**Oryza sativa Os02g0817700 (acetyl-CoA C-acyltransferase)**

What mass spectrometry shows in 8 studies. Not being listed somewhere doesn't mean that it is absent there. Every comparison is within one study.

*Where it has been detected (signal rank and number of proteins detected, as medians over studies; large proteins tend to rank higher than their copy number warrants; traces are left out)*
cultured cells [#99 of 1900 (1 study)]
leaf [#320 of 6200 (5 studies, 190 to 920)]
seedling [#400 of 4200 (1 study)]
seed [#500 of 6000 (1 study)]
shoot (Oryza sativa with Rhizoctonia solani) [#700 of 4300 (1 study)]
shoot [#770 of 4300 (1 study)]
leaf (Oryza sativa with Schizotetranychus oryzae) [#330 of 510 (1 study)]

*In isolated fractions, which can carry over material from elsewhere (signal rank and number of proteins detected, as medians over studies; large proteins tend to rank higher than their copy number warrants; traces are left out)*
shoot, extracellular vesicles [#1100 of 3900 (1 study)]

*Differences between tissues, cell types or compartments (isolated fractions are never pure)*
seed vs leaf — Oryza sativa — 1.7x lower (n=3)